**LPS 18:1**

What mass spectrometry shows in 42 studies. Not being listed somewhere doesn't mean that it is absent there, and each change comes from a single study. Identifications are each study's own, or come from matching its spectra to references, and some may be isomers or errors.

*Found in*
liver (Mus musculus) [3 studies]
skeletal muscle (Bos taurus) [2 studies]
blood plasma (Homo sapiens) [2 studies]
brain (Mus musculus) [2 studies]
ear skin (Mus musculus) [2 studies]
cerebral cortex (Mus musculus) [2 studies]
basal ganglia (Mus musculus) [2 studies]
cerebellum (Mus musculus) [2 studies]
hippocampus (Mus musculus) [2 studies]
medulla (Mus musculus) [2 studies]
olfactory bulb (Mus musculus) [2 studies]
pons (Mus musculus) [2 studies]
right ventricle (Rattus norvegicus) [2 studies]
MDCK cells (Canis lupus familiaris) [1 study]
Abram cells (Canis lupus familiaris) [1 study]
Angus cells (Canis lupus familiaris) [1 study]
Bliley cells (Canis lupus familiaris) [1 study]
CML10C2 cells (Canis lupus familiaris) [1 study]
CML6M cells (Canis lupus familiaris) [1 study]
CMT12 cells (Canis lupus familiaris) [1 study]
CMT27 cells (Canis lupus familiaris) [1 study]
CTAC cells (Canis lupus familiaris) [1 study]
D17 cells (Canis lupus familiaris) [1 study]
DH82 cells (Canis lupus familiaris) [1 study]
Den-HSA cells (Canis lupus familiaris) [1 study]
Gracie cells (Canis lupus familiaris) [1 study]
HMPOS cells (Canis lupus familiaris) [1 study]
Jones cells (Canis lupus familiaris) [1 study]
Kinsey cells (Canis lupus familiaris) [1 study]
OS24 cells (Canis lupus familiaris) [1 study]
OSA8 cells (Canis lupus familiaris) [1 study]
PARKS cells (Canis lupus familiaris) [1 study]
SB cells (Canis lupus familiaris) [1 study]
STSA-1 cells (Canis lupus familiaris) [1 study]
Tyler1 cells (Canis lupus familiaris) [1 study]
Tyler2 cells (Canis lupus familiaris) [1 study]
Yamane cells (Canis lupus familiaris) [1 study]
whole body (Haemonchus contortus) [1 study]
tongue (Homo sapiens) [1 study]
liver (Homo sapiens) [1 study]
brain organoids (Homo sapiens) [1 study]
fallopian tube epithelial cells (Homo sapiens) [1 study]
ovarian cancer cells (Homo sapiens) [1 study]
A375 cells (Homo sapiens) [1 study]
A549 cells (Homo sapiens) [1 study]
A549 cells (Homo sapiens with Rickettsia parkeri) [1 study]
hippocampus (Homo sapiens) [1 study]
aortic valve (Homo sapiens) [1 study]
blood (Homo sapiens) [1 study]
RCC4 cells (Homo sapiens) [1 study]
brain (Mesocricetus auratus) [1 study]
adrenal gland (Mus musculus) [1 study]
brown adipose tissue (Mus musculus) [1 study]
kidney (Mus musculus) [1 study]
small intestine (Mus musculus) [1 study]
hindbrain (Mus musculus) [1 study]
epididymal adipose tissue (Mus musculus) [1 study]
skeletal muscle (Mus musculus) [1 study]
lung (Mus musculus) [1 study]
blood (Mus musculus) [1 study]
cortical neurons (Mus musculus) [1 study]
hypothalamus (Mus musculus) [1 study]
midbrain (Mus musculus) [1 study]
thalamus (Mus musculus) [1 study]
cultured kidney cells (Mus musculus) [1 study]
colon contents (Mus musculus) [1 study]
blood serum (Mus musculus) [1 study]
colon mucosa (Mus musculus) [1 study]
stomach contents (Mus musculus) [1 study]
proximal small intestine contents (Mus musculus) [1 study]
mid small intestine contents (Mus musculus) [1 study]
distal small intestine contents (Mus musculus) [1 study]
colon (Mus musculus) [1 study]
liver tumor (Mus musculus) [1 study]
blood serum (Rattus norvegicus) [1 study]
blood plasma (Rattus norvegicus) [1 study]

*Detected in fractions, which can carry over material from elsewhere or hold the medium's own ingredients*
egg, polar extract (Apis mellifera) [1 study]
corpus luteum, lipid droplets (Bos taurus) [1 study]

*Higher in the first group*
amoxicillin vs vehicle — luminal contents of the cecum of C57BL/6 mice — 2.7× (n=6)
high-fat diet vs low-fat diet, in wild type — colon of female mice — 1.8× (n=8)
MMV000073 vs DMSO — trophozoite-stage Plasmodium falciparum 3D7 parasites in cultured human red blood cells — 1.6× (n=4)
MMV397264 vs DMSO — trophozoite-stage Plasmodium falciparum 3D7 parasites in cultured human red blood cells — 1.8× (n=4)
OSM-S-313 vs DMSO — trophozoite-stage Plasmodium falciparum 3D7 parasites in cultured human red blood cells — 2.3× (n=4)
Spade vs wild type at 10 weeks — ear skin of mice at 10 weeks of age — 3× (n=3)
aged (112 weeks) vs young (8 weeks) — liver of male C57BL/6J mice — 2× (n=5)
ozone vs air, both on control water — lung tissue of adult male C57BL/6J mice — 1.7× (n=8)
aged (112 weeks) vs young (8 weeks) — femoral muscle of male C57BL/6J mice — 2.1× (n=5)
pasture-finished vs grain-finished — cooked pectoralis profundus muscle of Black Angus cattle — 2× (n=18)

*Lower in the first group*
calcific vs mildly diseased section — tricuspid aortic valve tissue from female patients with fibro-calcific aortic valve disease — 2.2× (n=6)
calcific vs mildly diseased section — bicuspid aortic valve tissue from male patients with fibro-calcific aortic valve disease — 2.5× (n=4)
obese with neuropathy vs lean controls — blood plasma of obese adults vs blood plasma of lean adults without neuropathy — 1.8× (n=43)
amoxicillin vs vehicle — luminal contents of the distal small intestine of C57BL/6 mice — 3.5× (n=6)